# recD RecBCD enzyme subunit RecD in Pseudomonas aeruginosa

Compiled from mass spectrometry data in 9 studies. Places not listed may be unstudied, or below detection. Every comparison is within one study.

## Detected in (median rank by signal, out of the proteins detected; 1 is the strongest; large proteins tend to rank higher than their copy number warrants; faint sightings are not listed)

- cultured cells (Pseudomonas aeruginosa with Pseudomonas phage phiKZ) | #1600 of 3300 (1 study)
- cultured cells (Pseudomonas aeruginosa with Pseudomonas phage WCHPA-P1) | #1700 of 3400 (1 study)
- cultured cells | #1800 of 3500 (8 studies, middle half 1300 to 2000)